RPS20 Ribosomal_S10 domain-containing protein in Canis lupus [J9P9Z7]

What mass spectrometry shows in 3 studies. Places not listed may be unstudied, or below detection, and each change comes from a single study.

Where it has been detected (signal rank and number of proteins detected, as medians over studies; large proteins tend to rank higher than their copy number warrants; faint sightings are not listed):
endothelial colony-forming cells	#460 of 7200 (1 study)

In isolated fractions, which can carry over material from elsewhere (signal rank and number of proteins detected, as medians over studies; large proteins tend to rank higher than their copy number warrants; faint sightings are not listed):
jejunum, mucus	#240 of 3500 (1 study)
duodenum, mucus	#250 of 3300 (1 study)
ileum, mucus	#320 of 3100 (1 study)
cecum, mucus	#330 of 2700 (1 study)
proximal colon, mucus	#450 of 3200 (1 study)
distal colon, mucus	#640 of 3600 (1 study)

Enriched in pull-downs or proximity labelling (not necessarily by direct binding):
Pals1-APEX2-EGFP (0 min) vs NES-APEX2 control, in streptavidin pull-downs of APEX2 proximity-labelled proteins from MDCK-II cells: 2.8× (n=4)